## GALNT7 N-acetylgalactosaminyltransferase 7 in Homo sapiens [Q86SF2] (entries 1 to 244 of 733)

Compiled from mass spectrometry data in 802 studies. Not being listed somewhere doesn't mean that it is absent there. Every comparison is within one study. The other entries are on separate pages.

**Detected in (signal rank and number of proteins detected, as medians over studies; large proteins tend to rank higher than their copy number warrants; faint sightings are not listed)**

- DKFZ-BT40 cells: #97 of 5600 (1 study)
- DKFZ-BT66 cells: #110 of 5700 (1 study)
- sweat: #170 of 920 (2 studies)
- Panc 10.05 cells: #490 of 5500 (1 study)
- KM12L4a cells: #580 of 5600 (1 study)
- prostate tumor orthograft (Homo sapiens with Mus musculus): #400 of 2700 (1 study)
- hTERT RPE-1 cells: #660 of 7100 (3 studies, 400 to 2000)
- MCF7 and T47D cells: #720 of 7400 (1 study)
- giant cell tumor of bone cells: #750 of 7000 (1 study)
- proximal tubular epithelial cells: #720 of 6400 (1 study)
- tear fluid: #480 of 2400 (5 studies, 370 to 770)
- H441 cells: #870 of 7600 (3 studies, 220 to 1900)
- N/TERT-1 keratinocytes: #870 of 6900 (1 study)
- Hep3B2.1-7 cells: #860 of 6600 (1 study)
- SNU-423 cells: #910 of 6600 (1 study)
- kidney tubular epithelial cells: #1100 of 9200 (1 study)
- transplanted colon organoids: #800 of 4700 (1 study)
- colon goblet cells: #960 of 6800 (1 study)
- SU.86.86 cells: #1100 of 7900 (1 study)
- pancreas: #920 of 5400 (2 studies, 400 to 1400)
- GSC456 glioblastoma stem cells: #1100 of 7000 (1 study)
- MDA-MB-231-LM2 cells: #980 of 5600 (1 study)
- uterine fluid: #670 of 2400 (1 study)
- stem cell-derived cerebral organoids: #1000 of 5600 (1 study)
- mammary xenograft tumor (Homo sapiens with Mus musculus): #1200 of 8100 (1 study)
- esophagus: #1100 of 5800 (3 studies, 40 to 1800)
- patient-derived tumoroids: #1100 of 6600 (1 study)
- valve interstitial cells: #1200 of 7600 (1 study)
- cerebrospinal fluid: #500 of 1200 (8 studies, middle half 420 to 590)
- HCCLM3 cells: #1100 of 5800 (1 study)
- aqueous humor: #560 of 1500 (2 studies, 480 to 640)
- A549-hACE2 cells: #1200 of 6700 (1 study)
- colorectal adenoma: #1000 of 5200 (2 studies, 930 to 1200)
- colon mucosa: #960 of 4200 (3 studies, 820 to 1300)
- A549-hACE2 cells (Homo sapiens with Severe acute respiratory syndrome coronavirus 2): #1200 of 6700 (1 study)
- KM12SM cells: #1200 of 6700 (1 study)
- gastric cancer cell lines: #1300 of 7500 (1 study)
- prostate cancer organoids: #1300 of 7100 (1 study)
- A549 cells (Homo sapiens with Simian adenovirus Y25 with Severe acute respiratory syndrome coronavirus 2): #1300 of 6400 (1 study)
- OV231 cells: #1300 of 7200 (1 study)
- OECM-1 cells: #1300 of 6700 (1 study)
- bile duct: #1100 of 4600 (1 study)
- LM2 cells: #1400 of 7400 (1 study)
- SW620 cells: #1300 of 6500 (5 studies, 730 to 1800)
- colon organoids: #1200 of 5400 (2 studies, 1100 to 1200)
- K029A cells: #1300 of 6600 (1 study)
- iPSC-derived astrocytes: #1300 of 6800 (4 studies, 930 to 4400)
- LS180 cells: #1700 of 11000 (1 study)
- MFM223 and MDA-MB-231 cells: #1400 of 6900 (1 study)
- fibroblasts (Homo sapiens with Human betaherpesvirus 5): #1300 of 6900 (1 study)
- OCI-Ly1 cells: #1500 of 7900 (1 study)
- embryonic stem cells: #1400 of 7100 (6 studies, 1000 to 2700)
- GAMG cells: #1400 of 7000 (2 studies, 940 to 1800)
- iPSC-derived astrocytes (Homo sapiens with JC polyomavirus): #1400 of 7600 (1 study)
- low-grade serous ovarian cancer cells: #980 of 3400 (1 study)
- astrocytes (Homo sapiens with Severe acute respiratory syndrome coronavirus 2): #1300 of 5600 (1 study)
- induced pluripotent stem cells: #1500 of 7300 (17 studies, middle half 1000 to 1500)
- 293T cells: #1500 of 7600 (1 study)
- 293T cells (Homo sapiens with Severe acute respiratory syndrome coronavirus 2): #1500 of 7600 (1 study)
- Panc-1 cells: #1300 of 5900 (7 studies, 860 to 2000)
- astrocytes (Homo sapiens with Human immunodeficiency virus 1 with Severe acute respiratory syndrome coronavirus 2): #1300 of 5600 (1 study)
- TEX cells: #1400 of 6800 (1 study)
- honeycomb cyst airway: #1000 of 3500 (1 study)
- MKN45 cells: #880 of 2400 (1 study)
- iPSC-derived cardioids: #1200 of 4600 (1 study)
- A431 cells: #1600 of 7900 (3 studies, 980 to 2300)
- BT-20 cells: #1600 of 8100 (1 study)
- LNCaP cells: #1400 of 6000 (7 studies, 590 to 2300)
- cultured breast cell line: #1600 of 6900 (1 study)
- MDA-MB-468 cells: #1500 of 6200 (4 studies, 840 to 1900)
- AML blasts: #1400 of 5800 (2 studies, 1100 to 1800)
- sputum: #810 of 1800 (3 studies, 580 to 1600)
- saliva: #540 of 810 (2 studies, 530 to 550)
- Flp-In T-REx 293 cells: #1700 of 8300 (1 study)
- pancreatic tumor epithelium: #1100 of 3200 (1 study)
- JJN-3 cells: #1800 of 8400 (1 study)
- RD cells: #1700 of 7700 (2 studies, 1400 to 2000)
- pancreatic duct-like organoids: #1400 of 5200 (2 studies, 1300 to 1500)
- LS1034 cells: #1700 of 7900 (1 study)
- MCF7-TR cells: #1100 of 3100 (1 study)
- SEM cells: #1800 of 8100 (1 study)
- renal proximal tubular epithelial cells: #1700 of 7500 (1 study)
- pancreatic tumor: #1800 of 8200 (2 studies, 1600 to 1900)
- renal proximal tubular epithelial cells (Homo sapiens with BK polyomavirus): #1700 of 7500 (1 study)
- intestine: #990 of 2600 (1 study)
- A549 cells (Homo sapiens with Influenza A virus): #1800 of 8600 (3 studies, 1200 to 3100)
- SNU-C5 cells (Homo sapiens with Escherichia coli): #1900 of 9100 (1 study)
- PEO1 cells: #1600 of 6300 (1 study)
- bone marrow plasma cells: #1600 of 5900 (1 study)
- nasal mucosa: #1300 of 4000 (1 study)
- GP2d cells: #1600 of 6200 (1 study)
- prostate cancer cells: #1900 of 8400 (2 studies, 1200 to 2600)
- Ewing sarcoma cells: #1800 of 7300 (1 study)
- breast tumor: #1400 of 4900 (3 studies, 820 to 3000)
- AsPC-1 cells: #1400 of 4600 (2 studies, 1300 to 1500)
- HFFF2 cells (Homo sapiens with Human betaherpesvirus 5): #1700 of 6800 (1 study)
- HPAF-II cells: #1500 of 4900 (1 study)
- induced hepatocytes: #1600 of 5900 (1 study)
- HPAC cells: #1400 of 4300 (2 studies, 1300 to 1400)
- SNU-C5 cells: #1900 of 8000 (1 study)
- Calu-3 cells: #1800 of 7400 (2 studies, 1500 to 2200)
- MM6 cells: #1600 of 5900 (1 study)
- astrocytes: #1500 of 4800 (2 studies, 1000 to 2000)
- endothelial cells: #1400 of 4300 (1 study)
- amniotic fluid cells: #910 of 1800 (3 studies, 830 to 1400)
- OVCAR-3 cells: #2000 of 8700 (2 studies, 1400 to 2700)
- Mono-Mac-6 cells: #1700 of 6000 (1 study)
- colorectal cancer organoids: #1700 of 6200 (3 studies, 1400 to 2500)
- KM12C cells: #1800 of 6800 (1 study)
- HT-1080 cells: #1600 of 5000 (5 studies, 1200 to 2700)
- glioma stem cells: #1800 of 7000 (3 studies, 1600 to 3900)
- iPSC-derived cardiomyocytes: #1800 of 6500 (3 studies, 1600 to 2200)
- HT-29 cells: #1900 of 7500 (5 studies, 980 to 4200)
- HSMM-C3 cells: #1400 of 4100 (1 study)
- bronchoalveolar lavage fluid: #980 of 1900 (2 studies, 770 to 1200)
- AGS cells: #1600 of 5300 (3 studies, 1500 to 2100)
- RH36 cells: #1500 of 4300 (1 study)
- iPS cells: #1500 of 4300 (3 studies, 1400 to 2000)
- ovarian clear cell carcinoma cells: #1800 of 6100 (1 study)
- HL-60 cells: #1700 of 5500 (4 studies, 1300 to 2200)
- A-498 cells: #1700 of 5300 (2 studies, 1200 to 2200)
- vertebra bone marrow: #1700 of 5400 (1 study)
- aortic smooth muscle cells: #1700 of 5300 (1 study)
- Huh7 cells (Homo sapiens with SARS coronavirus): #1900 of 6500 (1 study)
- 3D bone model: #1400 of 3300 (1 study)
- intestinal organoid monolayers (Homo sapiens with microbial community): #1900 of 6300 (1 study)
- HaCaT cells: #2000 of 7100 (4 studies, 2000 to 2500)
- Calu-3 cells (Homo sapiens with Severe acute respiratory syndrome coronavirus 2): #2100 of 7400 (3 studies, 1400 to 2500)
- DLD-1 cells: #1700 of 5200 (6 studies, 870 to 2600)
- KYSE-270 cells: #2200 of 8300 (1 study)
- NCI-H1650 cells: #1400 of 3300 (1 study)
- U-87 MG cells: #2100 of 7400 (3 studies, 1100 to 2400)
- osteoblasts: #2000 of 7100 (1 study)
- acute myeloid leukemia cells: #1600 of 4300 (1 study)
- RCC4 cells: #1900 of 6300 (1 study)
- A673 cells: #1900 of 5900 (2 studies, 700 to 3100)
- T47D cells: #1700 of 4800 (5 studies, 1700 to 2600)
- EBC-1 cells: #1700 of 5000 (2 studies, 1600 to 1900)
- U251 cells: #2000 of 6600 (2 studies, 1900 to 2100)
- ocular surface: #990 of 1600 (1 study)
- hESC-derived organoids: #2100 of 7200 (1 study)
- ARPE-19 cells: #2000 of 6600 (2 studies, 1700 to 2400)
- cultured cancer cells: #2300 of 8300 (1 study)
- SK-MEL-147 cells: #2200 of 8000 (1 study)
- tumor: #2000 of 6200 (1 study)
- SW1710 cells: #1300 of 2500 (1 study)
- HaCaT cells (Homo sapiens with Human alphaherpesvirus 1): #1900 of 5800 (1 study)
- RERF-LC-KJ cells: #1400 of 3300 (1 study)
- pericytes: #2100 of 6500 (1 study)
- HUVEC: #2100 of 6500 (5 studies, 1100 to 3300)
- NCI-H1975 cells: #1900 of 5500 (2 studies, 1600 to 2100)
- BT-474 cells: #1900 of 5800 (4 studies, 300 to 4100)
- ME-1 cells: #1900 of 5800 (1 study)
- A549-ACE2 cells: #2000 of 6000 (2 studies, 1200 to 2700)
- Ishikawa cells: #1900 of 5400 (2 studies, 1800 to 2000)
- PL45 cells: #1300 of 2500 (1 study)
- T-ALL cells: #2200 of 7500 (1 study)
- A549-ACE2 cells (Homo sapiens with Severe acute respiratory syndrome coronavirus 2): #2000 of 6000 (2 studies, 1300 to 2600)
- H4 cells: #1800 of 5100 (1 study)
- pelvis bone marrow: #1900 of 5500 (1 study)
- BxPC-3 cells: #1500 of 3400 (2 studies)
- ileum: #1500 of 3500 (1 study)
- colon: #1700 of 4400 (6 studies, 1100 to 1900)
- HPNE cells: #1800 of 4900 (1 study)
- MDA-MB-231 cells: #2000 of 5700 (22 studies, middle half 1600 to 2500)
- pancreatic ductal adenocarcinoma xenograft (Homo sapiens with Mus musculus): #1400 of 2800 (1 study)
- T24 cells: #2300 of 7700 (2 studies, 2200 to 2500)
- MRC-5 cells (Homo sapiens with Simian adenovirus Y25 with Severe acute respiratory syndrome coronavirus 2): #2000 of 5900 (1 study)
- placenta barrier model: #2200 of 7000 (1 study)
- lung tumor: #2000 of 5700 (4 studies, 1700 to 4100)
- bone marrow mesenchymal stem cells: #2200 of 7100 (1 study)
- SK-OV-3 cells: #1800 of 4800 (3 studies, 1700 to 2200)
- sperm: #2200 of 6800 (2 studies, 2100 to 2300)
- liver metastasis: #2200 of 7000 (1 study)
- KBM-7 cells: #2300 of 7500 (1 study)
- peripheral blood leukocytes: #1700 of 4100 (1 study)
- aortic endothelial cells: #2100 of 6100 (2 studies, 1400 to 2800)
- NUGC-4 cells: #1300 of 2300 (1 study)
- fibroblasts: #2300 of 7000 (4 studies, 1300 to 3900)
- EA.hy926 cells: #2400 of 7900 (2 studies, 1900 to 2900)
- blood outgrowth endothelial cells: #2500 of 8300 (1 study)
- MRC-5 cells: #2100 of 5900 (1 study)
- KM12 cells: #2000 of 5500 (2 studies, 1400 to 2600)
- pancreatic cancer cells: #1900 of 5100 (2 studies, 1700 to 2100)
- limbal epithelial stem cells: #1700 of 4100 (1 study)
- SKM-1 cells: #2100 of 6000 (1 study)
- rectal cancer: #1700 of 4000 (1 study)
- Ewing sarcoma xenograft tumors (Homo sapiens with Mus musculus): #2000 of 5600 (1 study)
- MEL202 R625G-DEG cells: #2400 of 7900 (1 study)
- RPE1 cells: #1800 of 4600 (3 studies, 1800 to 2000)
- colorectal tumor: #1900 of 5100 (4 studies, 590 to 2500)
- brain microvascular endothelial cells: #1900 of 4900 (5 studies, 1400 to 2600)
- 1BR3-hTERT cells: #2300 of 7400 (1 study)
- bladder cancer cell lines: #1900 of 4900 (1 study)
- iPSC-derived cardiomyocyte differentiation culture: #1800 of 4400 (1 study)
- NCI-H929 cells: #2500 of 8500 (1 study)
- A549 cells: #2200 of 6400 (25 studies, middle half 1600 to 2500)
- JHOC-5 cells: #2300 of 6900 (2 studies, 2100 to 2500)
- RS4;11 cells: #2100 of 5800 (1 study)
- Huh7 cells (Homo sapiens with Severe acute respiratory syndrome coronavirus 2): #2100 of 5900 (2 studies, 2100 to 2200)
- iPSC-derived endothelial cells: #2300 of 6700 (1 study)
- LS174T cells: #2200 of 6000 (1 study)
- Huh7 cells (Homo sapiens with MERS coronavirus): #2300 of 6900 (1 study)
- RMG-1 cells: #1400 of 2500 (1 study)
- HEK293A cells: #1900 of 4400 (1 study)
- bronchial epithelial cells (Homo sapiens with Severe acute respiratory syndrome coronavirus 2): #2100 of 5400 (1 study)
- pericytes (Homo sapiens with Severe acute respiratory syndrome coronavirus 2): #2300 of 6500 (1 study)
- leukemic stem/progenitor cells: #2500 of 7800 (1 study)
- pericytes (Homo sapiens with Human immunodeficiency virus 1 with Severe acute respiratory syndrome coronavirus 2): #2300 of 6500 (1 study)
- MCF-7 cells: #2300 of 6400 (19 studies, middle half 1700 to 2600)
- SF188 cells: #1500 of 2800 (1 study)
- glioblastoma stem cells: #1400 of 2500 (1 study)
- NALM-6 cells: #2600 of 8100 (1 study)
- lung: #2500 of 7300 (4 studies, 400 to 5000)
- SK-BR-3 cells: #2200 of 5600 (3 studies, 910 to 3800)
- dermal microvascular endothelial cells: #2400 of 6700 (2 studies, 1300 to 3500)
- neural stem cells: #2600 of 8400 (2 studies, 2400 to 2900)
- Caco-2 cells (Homo sapiens with Severe acute respiratory syndrome coronavirus 2): #2300 of 6300 (2 studies, 1400 to 3200)
- luminal progenitor cells: #2200 of 5800 (1 study)
- coronary artery endothelial cells: #2000 of 4800 (1 study)
- lung endothelial cells: #2700 of 8500 (1 study)
- SW1990 cells: #2400 of 7000 (1 study)
- bronchial epithelial cells: #2200 of 5500 (1 study)
- 1321N1 cells: #3000 of 11000 (1 study)
- HLE-B3 cells: #2000 of 4600 (1 study)
- Capan-2 cells: #1400 of 2400 (3 studies, 1000 to 1500)
- mesangial cells: #2400 of 6800 (1 study)
- Huh7 cells: #2500 of 7200 (7 studies, 1400 to 4500)
- MO3.13 cells: #1600 of 3200 (1 study)
- H226 cells: #1600 of 3100 (1 study)
- BLM cells: #2600 of 7700 (1 study)
- A549 cells (Homo sapiens with Human adenovirus C serotype 5): #2200 of 5600 (1 study)
- PL-21 cells: #2200 of 5700 (1 study)
- Merkel cell carcinoma xenograft tumor (Homo sapiens with Mus musculus): #3100 of 11000 (1 study)
- kidney endothelial cells: #2700 of 8500 (1 study)
- embryoid bodies: #2500 of 7200 (1 study)
- dermal lymphatic endothelial cells: #2000 of 4600 (1 study)
- HFFF2 cells: #2400 of 6700 (1 study)
- SCaBER cells: #2200 of 5400 (1 study)
- articular chondrocytes: #2500 of 7200 (1 study)
- brain endothelial cells: #2800 of 8500 (1 study)
- bronchial epithelial cells (Homo sapiens with Severe acute respiratory syndrome-related coronavirus): #2200 of 5400 (1 study)
- glioblastoma cells: #2800 of 8700 (2 studies, 1900 to 3800)
- liver sinusoidal endothelial cells: #2500 of 6800 (1 study)